Title: POM121 (Nuclear envelope pore membrane protein POM 121), Homo sapiens [Q96HA1]

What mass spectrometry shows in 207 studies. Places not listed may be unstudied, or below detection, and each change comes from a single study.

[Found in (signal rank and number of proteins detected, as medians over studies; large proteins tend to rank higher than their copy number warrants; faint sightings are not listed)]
- NCI-H929 cells | rank 1600 of 8500 (1 study)
- cancer cell lines | rank 1700 of 7300 (1 study)
- fibroblasts (Homo sapiens with Human betaherpesvirus 5) | rank 1900 of 6900 (1 study)
- kidney organoids | rank 1500 of 4200 (1 study)
- 451Lu cells | rank 1400 of 4000 (1 study)
- TT cells | rank 2100 of 8100 (1 study)
- JJN-3 cells | rank 2200 of 8400 (1 study)
- fibroblasts (Homo sapiens with Murine respirovirus) | rank 2100 of 7300 (1 study)
- cholangiocytes | rank 2200 of 7500 (1 study)
- SU.86.86 cells | rank 2300 of 7900 (1 study)
- SW620 cells | rank 2100 of 6500 (1 study)
- mesenchymal stem cells | rank 2000 of 6300 (1 study)
- KBM-7 cells | rank 2300 of 7500 (1 study)
- KYSE-270 cells | rank 2500 of 8300 (1 study)
- OCI-Ly1 cells | rank 2400 of 7900 (1 study)
- HFFF-TERT fibroblasts (Homo sapiens with Human betaherpesvirus 5) | rank 2300 of 7000 (2 studies, 1900 to 2700)
- cultured breast cell line | rank 2400 of 6900 (1 study)
- K029A cells | rank 2400 of 6600 (1 study)
- embryoid bodies | rank 2500 of 7200 (1 study)
- umbilical vein endothelial cells | rank 2400 of 6500 (1 study)
- COR-L24 cells | rank 2800 of 8500 (1 study)
- T47D cells | rank 2500 of 6900 (1 study)
- fibroblasts | rank 2800 of 7000 (2 studies, 2200 to 3400)
- D283 Med cells | rank 3300 of 9600 (1 study)
- induced pluripotent stem cells | rank 3000 of 7800 (9 studies, middle half 2900 to 3500)
- urothelial cells (Homo sapiens with BK polyomavirus) | rank 2900 of 7500 (1 study)
- fibroblasts (Homo sapiens with human cytomegalovirus) | rank 2700 of 6600 (1 study)
- HFFF-TERT fibroblasts (Homo sapiens with human cytomegalovirus) | rank 2600 of 5800 (1 study)
- SUM159PT cells | rank 2900 of 7200 (1 study)
- urothelial cells | rank 3000 of 7500 (1 study)
- HFFF-TERT fibroblasts | rank 3000 of 6900 (2 studies, 2900 to 3100)
- OV231 cells | rank 3100 of 7200 (1 study)
- AMO-1 cells | rank 2700 of 5300 (1 study)
- Huh7 cells | rank 3400 of 8600 (4 studies, 1700 to 4700)
- HFFF-TERT fibroblasts (Homo sapiens with Vaccinia virus) | rank 3100 of 6900 (2 studies, 2900 to 3200)
- HT-1080 cells | rank 3500 of 8900 (1 study)
- BE(2)-C cells | rank 3200 of 7400 (1 study)
- MDA-MB-231 cells | rank 3600 of 9300 (3 studies, 2800 to 3800)
- HLE-B3 cells | rank 2600 of 4600 (1 study)
- KG-1 cells | rank 2900 of 6000 (1 study)
- prostate cancer cells | rank 3700 of 9600 (1 study)
- U2OS cells | rank 3500 of 8300 (2 studies, 3000 to 3900)
- AML cells | rank 2900 of 5700 (1 study)
- MRC-5 cells (Homo sapiens with Simian adenovirus Y25 with Severe acute respiratory syndrome coronavirus 2) | rank 3000 of 5900 (1 study)
- RKO cells | rank 3300 of 7100 (2 studies, 3200 to 3400)
- MIA PaCa-2 cells | rank 3600 of 8600 (1 study)
- RS4;11 cells | rank 3000 of 5800 (1 study)
- NB4 cells | rank 3000 of 6000 (1 study)
- Ramos cells | rank 2600 of 4200 (1 study)
- RCC4 cells | rank 3200 of 6300 (1 study)
- MRC-5 cells | rank 3100 of 5900 (1 study)
- prostate cancer organoids | rank 3400 of 7100 (1 study)
- THP-1 cells (Homo sapiens with Semliki Forest virus) | rank 2800 of 4900 (1 study)
- iPSC-derived cardiomyocytes | rank 4200 of 11000 (1 study)
- K562 cells | rank 3400 of 6900 (7 studies, 2900 to 4900)
- HEK293T cells | rank 3400 of 7200 (11 studies, middle half 2000 to 4800)
- SCaBER cells | rank 3000 of 5400 (1 study)
- SH-SY5Y cells | rank 3700 of 8100 (8 studies, middle half 3100 to 4200)
- foreskin fibroblasts | rank 3500 of 7200 (1 study)
- VL-17A cells | rank 3200 of 6100 (1 study)
- iPSC-derived retinal pigment epithelium | rank 3600 of 7600 (1 study)
- HFF-1 cells (Homo sapiens with Human betaherpesvirus 5) | rank 2900 of 5100 (1 study)
- MM.1S cells | rank 3300 of 6400 (4 studies, 2500 to 4200)
- SKM-1 cells | rank 3200 of 6000 (1 study)
- BeWo b30 cells | rank 2700 of 4000 (1 study)
- Mono-Mac-6 cells | rank 3200 of 6000 (1 study)
- neural progenitor cells | rank 3600 of 7500 (2 studies, 3100 to 4100)
- SD-1 cells | rank 3200 of 5700 (1 study)
- UT-7 cells | rank 3200 of 5900 (1 study)
- Huh7 cells (Homo sapiens with MERS coronavirus) | rank 3500 of 6900 (1 study)
- U-937 cells | rank 3300 of 5800 (1 study)
- skin tumor | rank 3500 of 6500 (1 study)
- MM6 cells | rank 3400 of 5900 (1 study)
- CD4+ T cells | rank 3900 of 7700 (1 study)
- KG-1a cells | rank 3400 of 6000 (1 study)
- breast tumor | rank 3000 of 4600 (1 study)
- pancreatic neuroendocrine neoplasm | rank 3700 of 7000 (1 study)
- WM239A cells | rank 3800 of 7200 (1 study)
- embryonic stem cells | rank 3800 of 6900 (3 studies, 2700 to 4700)
- liver sinusoidal endothelial cells | rank 3700 of 6800 (1 study)
- Mast97 cells | rank 4200 of 8700 (1 study)
- MAST109 cells | rank 4300 of 8700 (1 study)
- renal proximal tubular epithelial cells | rank 4000 of 7500 (1 study)
- renal proximal tubular epithelial cells (Homo sapiens with BK polyomavirus) | rank 4000 of 7500 (1 study)
- OCI-AML5 cells | rank 3600 of 5900 (1 study)
- BT-549 cells | rank 3900 of 7200 (2 studies, 2800 to 5100)
- PL-21 cells | rank 3500 of 5700 (1 study)
- HEK293 cells | rank 3900 of 7100 (10 studies, middle half 2800 to 4500)
- T-ALL cells | rank 4000 of 7500 (1 study)
- OCI-AML3 cells | rank 3600 of 6000 (1 study)
- HFF-1 cells | rank 3400 of 5400 (1 study)
- A549 cells | rank 4000 of 7200 (4 studies, 3700 to 4900)
- A-498 cells | rank 4000 of 7400 (1 study)
- induced hepatocytes | rank 3600 of 5900 (1 study)
- induced neurons | rank 4400 of 8700 (2 studies, 4000 to 4900)
- ME-1 cells | rank 3600 of 5800 (1 study)
- Caco-2 cells (Homo sapiens with Severe acute respiratory syndrome coronavirus 2) | rank 3300 of 4900 (1 study)
- SK-N-BE(2) cells (Homo sapiens with Human alphaherpesvirus 3) | rank 3600 of 5600 (1 study)
- SIG-M5 cells | rank 3700 of 5800 (1 study)
- HaCaT cells | rank 3700 of 5800 (1 study)
- Kasumi-1 cells | rank 3700 of 5900 (1 study)
- HaCaT cells (Homo sapiens with Human alphaherpesvirus 1) | rank 3700 of 5800 (1 study)
- PLB-985 cells | rank 3800 of 5900 (1 study)
- valve interstitial cells | rank 4300 of 7600 (1 study)
- EOL-1 cells | rank 3800 of 5900 (1 study)
- SEM cells | rank 4400 of 8100 (1 study)
- Ewing sarcoma xenograft tumors (Homo sapiens with Mus musculus) | rank 3700 of 5600 (1 study)
- hepatic stellate cells | rank 4000 of 6400 (1 study)
- A549-hACE2 cells (Homo sapiens with Severe acute respiratory syndrome coronavirus 2) | rank 4000 of 6700 (1 study)
- SK-N-BE(2) cells | rank 3700 of 5600 (1 study)
- SET-2 cells | rank 3800 of 5900 (1 study)
- KCNR cells | rank 4600 of 8700 (1 study)
- A549-ACE2 cells (Homo sapiens with Severe acute respiratory syndrome coronavirus 2) | rank 3600 of 5200 (1 study)
- OVCAR-3 cells | rank 4300 of 7300 (1 study)
- A549 cells (Homo sapiens with Influenza A virus) | rank 4600 of 8600 (1 study)
- A549-hACE2 cells | rank 4100 of 6700 (1 study)
- HCT116 cells | rank 4400 of 7800 (9 studies, middle half 4100 to 4600)
- BJ-5ta cells | rank 4000 of 6400 (1 study)
- PC-3 cells | rank 4100 of 6600 (2 studies, 3400 to 4700)
- MCF7 cells | rank 4500 of 8000 (3 studies, 3000 to 4700)
- ML-2 cells | rank 3800 of 5800 (1 study)
- 22Rv1 cells | rank 4100 of 6600 (2 studies, 4100 to 4200)
- OCI-AML2 cells | rank 4000 of 6100 (1 study)
- THP-1 cells | rank 3900 of 5900 (3 studies, 3300 to 4100)
- MV4-11 cells | rank 4000 of 6000 (1 study)
- HEL cells | rank 3800 of 5500 (1 study)
- HEL92.1.7 cells | rank 4000 of 5800 (1 study)
- LS174T cells | rank 4000 of 6000 (1 study)
- HL-60 cells | rank 4000 of 5700 (1 study)
- PEO1 cells | rank 4200 of 6300 (1 study)
- EBC-1 cells | rank 4500 of 7100 (1 study)
- tumor | rank 4300 of 6200 (1 study)
- organotypic epidermis | rank 4400 of 6700 (1 study)
- cultured cancer cells | rank 5000 of 8300 (1 study)
- medulloblastoma | rank 4900 of 8200 (1 study)
- medulloblastoma tumor | rank 5000 of 8300 (1 study)
- microglia | rank 4700 of 7200 (1 study)
- iPSC-derived cardiac cells | rank 4500 of 6800 (1 study)
- Jurkat cells | rank 5000 of 8100 (2 studies, 4400 to 5600)
- trophectoderm-like cells | rank 5200 of 8600 (1 study)
- LS180 cells | rank 5900 of 11000 (1 study)
- iPSC-derived neuronal cells | rank 5000 of 7600 (1 study)
- T24 cells | rank 5300 of 7700 (2 studies, 3800 to 6800)
- A375 cells | rank 5500 of 8100 (3 studies, 4600 to 5600)
- kidney endothelial cells | rank 5600 of 8500 (1 study)
- brain endothelial cells | rank 5600 of 8500 (1 study)
- lung endothelial cells | rank 5800 of 8500 (1 study)
- aortic endothelial cells | rank 5800 of 8600 (1 study)
- HUVEC | rank 5800 of 8500 (1 study)
- T-REx-293 cells | rank 6000 of 8900 (1 study)
- 1321N1 cells | rank 7500 of 11000 (1 study)

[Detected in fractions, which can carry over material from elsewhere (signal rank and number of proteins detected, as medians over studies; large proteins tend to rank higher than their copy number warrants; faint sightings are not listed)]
- HEK293T cells, REEP5-positive ER membrane vesicles | rank 320 of 3700 (1 study)
- HEK293T cells, microsomes | rank 940 of 6400 (1 study)
- HEK293 cells, polysome fractions 11-20 | rank 570 of 2300 (1 study)
- RPE1 cells, chromatin | rank 950 of 4600 (1 study)
- fibroblasts, nucleus (Homo sapiens with Murine respirovirus) | rank 1300 of 6600 (1 study)
- fibroblasts, nucleus | rank 1300 of 6600 (1 study)

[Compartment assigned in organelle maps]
- nucleus, including nucleolus | HCC827 cells, NCI-H322 cells, U251 cells
- nucleus | NCI-H1975 cells, NCI-H727 cells

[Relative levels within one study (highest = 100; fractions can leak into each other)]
- T47D cells 100, SUM149PT cells 79, BT-20 cells 76, MDA-MB-157 cells 75, down to HCC1419 cells 56
- KG-1 cells 100, RS4;11 cells 93, NB4 cells 89, SKM-1 cells 83, down to MOLM-13 cells 42
- fractions of HEK293T cells: REEP5-positive ER membrane vesicles 100, microsomes 24, whole 10

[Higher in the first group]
- gemcitabine (20 nM, 24 h) vs untreated — human A375 melanoma cells — 1.5x (n=3)
- SARS-CoV-2 infection vs mock — primary human brain astrocytes cultured from healthy cortical tissue — 1.5x (n=3)
- STBD1 siRNA knockdown vs control siRNA — human clear cell renal cell carcinoma (ccRCC) cell line cells — 1.5x (n=3)
- covalent PIN1 inhibitor CL41 vs DMSO — cultured human cells — 1.4x (n=2)
- covalent PIN1 inhibitor CL71 vs DMSO — cultured human cells — 1.5x (n=2)
- covalent PIN1 inhibitor CL74 vs DMSO — cultured human cells — 1.3x (n=2)
- cPDS vs untreated — human HEK293T cells — 1.7x (n=5)
- HCMV infection (48 h) vs mock, in ZAP knockout cells — human HFF-1 foreskin fibroblasts — 1.8x (n=4)
- narciclasine (24 h) vs DMSO — human HMC3 microglial cells — 1.7x (n=3)
- 25 µM mitragynine (24 h) vs DMSO vehicle — human HT-29 colorectal adenocarcinoma cells — 1.6x (n=5)
- 50 µM mitragynine (24 h) vs DMSO vehicle — human HT-29 colorectal adenocarcinoma cells — 2.4x (n=5)
- day 1 vs day 0 of doxycycline-induced NGN3 differentiation — human NGN3-inducible iPSC-derived neurons (NGN3m line) differentiated in culture — quantified only in Day 1 (n=3)
- CDS2 knockout vs control sgRNA — human K562 leukemia cells — 1.7x (n=4)
- E14 (1 µM, 18 h) vs DMSO — human MM.1S multiple myeloma cells — 1.5x (n=4)
- 5 uM brequinar (24 h) vs DMSO — human PaTu-8988T pancreatic cancer cells — 1.4x (n=3)
- PC3 prostate cancer cells vs benign RWPE-1 cells, both in MEM — human PC3 prostate cancer cells vs human RWPE-1 benign prostate epithelial cells — 1.7x (n=3)
- TBXT-inhibiting DARPin D4 vs control DARPin E3_5, both with non-targeting sgRNA — human UM-Chor1 chordoma cells expressing Cas9 — 1.9x (n=3)

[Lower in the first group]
- cortical organoids (IDMA medium) vs undifferentiated iPSCs — 10-week cortical organoids differentiated from human induced pluripotent stem cells vs human induced pluripotent stem cells (UCLiOO017-A-1 line) — 2.9x (n=3)
- chronic heat stress 39 °C for 4 days vs 37 °C, Hsp90β knockout — human HEK293T cells — 1.6x (n=3)
- cysteine-free medium vs complete medium (24 h) — human HEK293T cells — 1.6x (n=4)
- replicative senescent vs proliferative, both ATP-supplemented — NP-40-insoluble fraction of human IMR90 lung fibroblasts — 1.6x (n=4)
- serum starvation (0.01% FBS, 1 day) vs complete medium — proliferative early-passage human IMR90 lung fibroblasts — 1.6x (n=3)
- induced hepatocytes vs iPSCs, both control — induced hepatocytes differentiated from human iPSCs in culture vs human induced pluripotent stem cells — 2.6x (n=5)
- ATG12 knockout vs wild type — human H9 embryonic stem cell-derived induced neurons at day 20 of differentiation — 1.3x (n=4)
- day 7 of neuronal induction vs undifferentiated iPSCs — human iPSC-derived cells carrying doxycycline-inducible NGN2, cultured feeder-free — 2x (n=3)
- day 14 of neuronal induction vs undifferentiated iPSCs — human iPSC-derived cells carrying doxycycline-inducible NGN2, cultured feeder-free — 2.5x (n=3)
- iPSC 201B7 vs parental dermal fibroblasts — human induced pluripotent stem cells 201B7 vs human dermal fibroblasts HDF1388 in culture — 2.1x (n=3)
- day 17 of differentiation vs day 0 — human induced pluripotent stem cells differentiated into keratinocytes in culture — 6.2x (n=5)
- day 10 of neuronal differentiation vs undifferentiated iPSCs — human KOLF2.1J iPSCs differentiated into neurons in culture — 2.6x (n=5)
- day 14 of neuronal differentiation vs undifferentiated iPSCs — human KOLF2.1J iPSCs differentiated into neurons in culture — 2.7x (n=5)
- day 21 of neuronal differentiation vs undifferentiated iPSCs — human KOLF2.1J iPSCs differentiated into neurons in culture — 3.3x (n=5)
- day 28 of neuronal differentiation vs undifferentiated iPSCs — human KOLF2.1J iPSCs differentiated into neurons in culture — 2.2x (n=5)
- co-culture with neural progenitor cells vs spheroids alone — human MCF-7 breast cancer cells FACS-sorted from 3D spheroids — 1.7x (n=4)
- STARD7 shRNA knockdown vs control shRNA — human MCF7 breast cancer cells — 2.3x (n=3)
- long-term estrogen-deprived (LTED) cells in their own estrogen-free medium vs parental cells in normal medium — human MCF7 breast cancer cells — 1.6x (n=3)
- long-term estrogen deprivation vs parental regular medium — human MCF7 breast cancer cells — 3.2x (n=3)
- day 18 vs day 0 of neuronal induction, 2D culture — human ReNcell neural stem cells differentiated into neurons — 1.5x (n=2)
- day 3 vs day 0 of neuronal induction, 3D culture — human ReNcell neural stem cells differentiated into neurons — 1.5x (n=2)
- day 8 vs day 0 of neuronal induction, 3D culture — human ReNcell neural stem cells differentiated into neurons — 1.7x (n=2)
- day 18 vs day 0 of neuronal induction, 3D culture — human ReNcell neural stem cells differentiated into neurons — 1.7x (n=2)
- temozolomide for 6 days vs untreated — human U251 glioblastoma cells under continuous temozolomide treatment — 1.7x (n=5)
- temozolomide for 10 days vs untreated — human U251 glioblastoma cells under continuous temozolomide treatment — 2.1x (n=5)

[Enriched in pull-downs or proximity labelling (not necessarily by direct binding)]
- guanidine-extracted ECM-enriched fraction vs tissue lysis buffer soluble fraction — engineered vascular tissues (fibrin-based 3D hydrogels) from primary human aortic smooth muscle cells, deglycosylated — 5.8x (n=7)
- anti-p62 immunoprecipitation (wild-type p62 virus) vs IgG control — anti-p62 immunoprecipitates from HCMV-infected human foreskin fibroblasts — 34x (n=3)
- GlcNAz labeling vs no GlcNAz — GlcNAz click-chemistry pull-downs from human HEK293T cells — 11x (n=3)
- BmTyr with Cu labeling vs untransfected — human HEK293T cells, nucleus proximity-labeling samples — quantified only in BmTyr Cu (n=3)
- BirA*-LSD1 pull-down vs BirA*-NLS — streptavidin pull-downs from human HEK293T cells transiently expressing BirA* fusion proteins — quantified only in LSD1 bait (n=3)
- BirA*-PHF21A pull-down vs BirA*-NLS — streptavidin pull-downs from human HEK293T cells transiently expressing BirA* fusion proteins — quantified only in PHF21A bait (n=3)
- C-terminal BirA-PAX3-FOXO1 proximity labelling vs BirA alone — streptavidin pull-downs of biotinylated proteins from human HEK293T cells — 2.6x (n=4)
- organic solvent extraction followed by Ti4+-IMAC capture vs total cell lysate — human 293T cells — quantified only in Ti4+-IMAC capture (n=3)
- FLAG-Nup50 (aa 1-120) pull-down vs empty vector — anti-FLAG pull-downs from human HEK293T cells — quantified only in FLAG-Nup50 1-120 (n=3)
- ZDHHC20(Y181G) vs wild-type ZDHHC20, both labelled with 18-Bz probe — probe-labelled, click-enriched proteins from human HEK293T cells overexpressing ZDHHC20 — 3.2x (n=4)
- BioID-Myc-EYA4 pull-down vs BioID-Myc alone — streptavidin pull-downs of biotinylated proteins from human HEK293T cells expressing BioID-Myc constructs — 3.1x (n=4)
- APEX2-lamin A fusion vs free APEX2 — streptavidin pull-downs of biotinylated proteins from live human HEK293T cells expressing APEX2 constructs — 3.6x (n=4)
- CXXC1 pull-down vs IgG control — anti-IgG, anti-CXXC1 and anti-SETD1 immunoprecipitations from human multiple myeloma cells — 4.4x (n=4)
- Ac4GalNAz-labelled pull-down vs vehicle (DMSO) pull-down — streptavidin pull-downs of newly synthesized extracellular matrix proteins from human NCI-H358 lung carcinoma cell tumoroids — quantified only in tumoroid Ac4GalNAz (n=4)
- 673A-MA probe pull-down vs DMSO no-probe control — streptavidin pull-downs from human cells with doxycycline-induced NRAS Q61R expression after 14 days of senescence induction — quantified only in 673A-MA probe (n=4)
- HILPDA-TurboID pull-down vs NES-TurboID pull-down — streptavidin pull-downs from human RCC4 clear cell renal carcinoma cells expressing TurboID fusions — quantified only in HILPDA bait (n=2)
- TurboID-TRIM52 pull-down vs TurboID-EGFP pull-down, both untreated — streptavidin pull-downs of biotinylated proteins from human RKO cells expressing TurboID-TRIM52 vs streptavidin pull-downs of biotinylated proteins from human RKO cells expressing TurboID-EGFP — 2.9x (n=3)
- myc-BirA*-TLE1 proximity labelling vs myc-BirA* alone — streptavidin pull-downs from human U2OS cells expressing myc-BirA* constructs — quantified only in TLE1 bait (n=2)
- myc-BirA*-TLE3 proximity labelling vs myc-BirA* alone — streptavidin pull-downs from human U2OS cells expressing myc-BirA* constructs — quantified only in TLE3 bait (n=2)

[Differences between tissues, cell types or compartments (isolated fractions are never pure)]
- nuclear vs cytoplasmic fraction, mock-infected — Homo sapiens foreskin fibroblasts — quantified only in Nucleus mock (n=3)
- immortalized HCMEC/D3 cells vs primary HBMVEC — Homo sapiens — 1.6x higher (n=3)
- nuclear fraction vs cytoplasmic fraction — Homo sapiens HEK293F cells — quantified only in nucleus input (n=4)
- microsomes vs cell lysate — human HEK293T cells expressing cleavable epitope-tagged REEP5 — 2.3x higher (n=3)
- HT-29 cells vs iPSCs — Homo sapiens — 1.3x higher (n=3)

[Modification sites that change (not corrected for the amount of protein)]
- K453 acetylation (Q96HA1): MS-275 (3 µM, 24 h) vs untreated — human HAP1 cells — 1.9x lower (n=3)
- S108 phosphorylation (Q96HA1): HBSS starvation (1 h) vs fed DMEM — human A549 cells — 2.2x lower (n=6)
- S108 phosphorylation (Q96HA1): 30 min anti-IgM stimulation vs unstimulated, both with DMSO solvent — human BL-2 Burkitt lymphoma cells — 2.3x lower (n=2)
- S108 phosphorylation (Q96HA1): 10% serum (10 min) vs untreated — human HaCaT cells — 14x higher (n=4)
- S108 phosphorylation (Q96HA1): vvDD-IL2 vaccinia virus infection vs mock — human PANC-1 pancreatic carcinoma cells — 2.1x lower (n=4)
- S108 phosphorylation (Q96HA1): copanlisib (24 h) vs vehicle control (24 h) — human pancreatic ductal adenocarcinoma cells — 2.5x lower (n=3)
- S108 phosphorylation (Q96HA1): kinase-dead DYRK1A(K188R)-SFB vs wild-type DYRK1A-SFB overexpression — human RPE-1 retinal pigment epithelial cells — 1.4x higher (n=4)
- S108 phosphorylation (Q96HA1): 4 days vs 0 min of differentiation — human pluripotent stem cells differentiating into cerebral organoids — 1.5x lower (n=4)
- S108 phosphorylation (Q96HA1): 8 days vs 0 min of differentiation — human pluripotent stem cells differentiating into cerebral organoids — 1.6x lower (n=4)
- S179 phosphorylation (Q96HA1): 10% serum (10 min) vs untreated — human cardiac myocytes (HCM) in culture — 2.2x higher (n=4)
- S179 phosphorylation (Q96HA1): 10% serum (10 min) vs untreated — human ML-1 cells — 3.2x higher (n=4)
- S179 phosphorylation (Q96HA1): DYRK1A(WT)-SFB overexpression vs parental — human RPE-1 retinal pigment epithelial cells — 1.6x higher (n=4)
- S179 phosphorylation (Q96HA1): kinase-dead DYRK1A(K188R)-SFB vs wild-type DYRK1A-SFB overexpression — human RPE-1 retinal pigment epithelial cells — 1.3x lower (n=4)
- S184 phosphorylation (Q96HA1): 10% serum (10 min) vs untreated — human BT-474 cells — 3x higher (n=4)
- S184 phosphorylation (Q96HA1): glucagon vs vehicle — human hepatocellular carcinoma cells, phosphopeptide-enriched — 3.1x lower (n=4)
- S184 phosphorylation (Q96HA1): 10% serum (10 min) vs untreated — human ML-1 cells — 2.6x higher (n=4)
- S188 phosphorylation (Q96HA1): 10% serum (10 min) vs untreated — human DLD-1 cells — 2.3x lower (n=4)
- S2 phosphorylation (Q96HA1): DYRK1A(WT)-SFB overexpression vs parental — human RPE-1 retinal pigment epithelial cells — 2.3x lower (n=4)
- S2 phosphorylation (Q96HA1): kinase-dead DYRK1A(K188R)-SFB vs wild-type DYRK1A-SFB overexpression — human RPE-1 retinal pigment epithelial cells — 2x higher (n=4)
- S269 phosphorylation (Q96HA1): DYRK1A(WT)-SFB overexpression vs parental — human RPE-1 retinal pigment epithelial cells — 5.5x higher (n=4)
- S269 phosphorylation (Q96HA1): kinase-dead DYRK1A(K188R)-SFB vs wild-type DYRK1A-SFB overexpression — human RPE-1 retinal pigment epithelial cells — 4.9x lower (n=4)
- S298 phosphorylation (Q96HA1): HBSS starvation (1 h) vs fed DMEM — human A549 cells — 1.6x lower (n=6)
- S314 phosphorylation (Q96HA1): HBSS starvation (1 h) vs fed DMEM — human A549 cells — 2.6x lower (n=6)
- S314 phosphorylation (Q96HA1): 30 min anti-IgM stimulation vs unstimulated, both with DMSO solvent — human BL-2 Burkitt lymphoma cells — 3x lower (n=2)
- S314 phosphorylation (Q96HA1): 4 days vs 0 min of differentiation — human pluripotent stem cells differentiating into cerebral organoids — 1.5x lower (n=4)
- S314 phosphorylation (Q96HA1): 8 days vs 0 min of differentiation — human pluripotent stem cells differentiating into cerebral organoids — 1.6x lower (n=4)
- S378 phosphorylation (Q96HA1): 30 min anti-IgM stimulation vs unstimulated, both with DMSO solvent — human BL-2 Burkitt lymphoma cells — 2.1x higher (n=2)
- S378 phosphorylation (Q96HA1): copanlisib (24 h) vs vehicle control (24 h) — human pancreatic ductal adenocarcinoma cells — 1.8x higher (n=3)
- S381 phosphorylation (Q96HA1): copanlisib (24 h) vs vehicle control (24 h) — human pancreatic ductal adenocarcinoma cells — 2x higher (n=3)
- S381 phosphorylation (Q96HA1): copanlisib plus subasumstat (24 h) vs vehicle control (24 h) — human pancreatic ductal adenocarcinoma cells — 1.7x higher (n=3)
- S393 phosphorylation (Q96HA1): 10% serum (10 min) vs untreated — human cardiac myocytes (HCM) in culture — 30x higher (n=4)
- S393 phosphorylation (Q96HA1): 10% serum (10 min) vs untreated — human HaCaT cells — 1.8x higher (n=4)
- S393 phosphorylation (Q96HA1): 10% serum (10 min) vs untreated — human ML-1 cells — 1.8x higher (n=4)
- S396 phosphorylation (Q96HA1): 10% serum (10 min) vs untreated — human DLD-1 cells — 70x higher (n=4)
- S396 phosphorylation (Q96HA1): additional 10% serum (10 min) vs untreated — human SU-DHL-4 cells — 1.6x higher (n=4)
- S416 phosphorylation (Q96HA1): 30 min anti-IgM stimulation vs unstimulated, both with DMSO solvent — human BL-2 Burkitt lymphoma cells — 1.6x lower (n=2)
- S435 phosphorylation (Q96HA1): 30 min anti-IgM stimulation vs unstimulated, both with DMSO solvent — human BL-2 Burkitt lymphoma cells — 1.5x lower (n=2)
- S439 phosphorylation (Q96HA1): 30 min anti-IgM stimulation vs unstimulated, both with DMSO solvent — human BL-2 Burkitt lymphoma cells — 1.3x lower (n=2)
- S500 phosphorylation (Q96HA1): copanlisib (24 h) vs vehicle control (24 h) — human pancreatic ductal adenocarcinoma cells — 3.7x lower (n=3)
- S500 phosphorylation (Q96HA1): copanlisib plus subasumstat (24 h) vs vehicle control (24 h) — human pancreatic ductal adenocarcinoma cells — 3x lower (n=3)
- S501 phosphorylation (Q96HA1): copanlisib (24 h) vs vehicle control (24 h) — human pancreatic ductal adenocarcinoma cells — 3.3x lower (n=3)
- S501 phosphorylation (Q96HA1): copanlisib plus subasumstat (24 h) vs vehicle control (24 h) — human pancreatic ductal adenocarcinoma cells — 3.4x lower (n=3)
- S697 phosphorylation (Q96HA1): DYRK1A(WT)-SFB overexpression vs parental — human RPE-1 retinal pigment epithelial cells — 10x higher (n=4)
- S697 phosphorylation (Q96HA1): kinase-dead DYRK1A(K188R)-SFB vs wild-type DYRK1A-SFB overexpression — human RPE-1 retinal pigment epithelial cells — 8.1x lower (n=4)
- S712 phosphorylation (Q96HA1): 10% serum (10 min) vs untreated — human DLD-1 cells — 96x lower (n=4)
- S715 phosphorylation (Q96HA1): 10% serum (10 min) vs untreated — human BT-474 cells — 2x higher (n=4)
- S715 phosphorylation (Q96HA1): 10% serum (10 min) vs untreated — human cardiac myocytes (HCM) in culture — 4.5x higher (n=4)
- S80 phosphorylation (Q96HA1): HBSS starvation (1 h) vs fed DMEM — human A549 cells — 2.2x lower (n=6)
- S958 phosphorylation (Q96HA1): 30 min anti-IgM stimulation vs unstimulated, both with DMSO solvent — human BL-2 Burkitt lymphoma cells — 1.7x higher (n=2)
- T104 phosphorylation (Q96HA1): 30 min anti-IgM stimulation vs unstimulated, both with DMSO solvent — human BL-2 Burkitt lymphoma cells — 1.8x higher (n=2)
- T104 phosphorylation (Q96HA1): vvDD-IL2 vaccinia virus infection vs mock — human PANC-1 pancreatic carcinoma cells — 2.1x lower (n=4)
- T104 phosphorylation (Q96HA1): DYRK1A(WT)-SFB overexpression vs parental — human RPE-1 retinal pigment epithelial cells — 1.5x lower (n=4)
- T104 phosphorylation (Q96HA1): kinase-dead DYRK1A(K188R)-SFB vs wild-type DYRK1A-SFB overexpression — human RPE-1 retinal pigment epithelial cells — 2.2x higher (n=4)
- T203 phosphorylation (Q96HA1): 10% serum (10 min) vs untreated — human DLD-1 cells — 20x higher (n=4)
- T227 phosphorylation (Q96HA1): vvDD-IL2 vaccinia virus infection vs mock — human PANC-1 pancreatic carcinoma cells — 1.4x lower (n=4)
- T447 phosphorylation (Q96HA1): 30 min anti-IgM stimulation vs unstimulated, both with DMSO solvent — human BL-2 Burkitt lymphoma cells — 1.3x lower (n=2)
- T447 phosphorylation (Q96HA1): 8 days vs 0 min of differentiation — human pluripotent stem cells differentiating into cerebral organoids — 1.6x lower (n=4)
- T497 phosphorylation (Q96HA1): 30 min anti-IgM stimulation vs unstimulated, both with DMSO solvent — human BL-2 Burkitt lymphoma cells — 1.6x lower (n=2)
- T497 phosphorylation (Q96HA1): copanlisib (24 h) vs vehicle control (24 h) — human pancreatic ductal adenocarcinoma cells — 3.7x lower (n=3)
- T497 phosphorylation (Q96HA1): copanlisib plus subasumstat (24 h) vs vehicle control (24 h) — human pancreatic ductal adenocarcinoma cells — 2.6x lower (n=3)
- T497 phosphorylation (Q96HA1): 8 days vs 0 min of differentiation — human pluripotent stem cells differentiating into cerebral organoids — 1.8x lower (n=4)
- Y401 phosphorylation (Q96HA1): insulin (10 nM, 15 min) vs unstimulated — human SH-SY5Y neuroblastoma cells, serum-starved for 4 h — 1.9x higher (n=5)
- Y401 phosphorylation (Q96HA1): IGF-1 (10 nM, 15 min) vs unstimulated — human SH-SY5Y neuroblastoma cells, serum-starved for 4 h — 2.1x higher (n=6)
- Y401 phosphorylation (Q96HA1): 1Ins analog (10 nM, 15 min) vs unstimulated — human SH-SY5Y neuroblastoma cells, serum-starved for 4 h — 2.4x higher (n=6)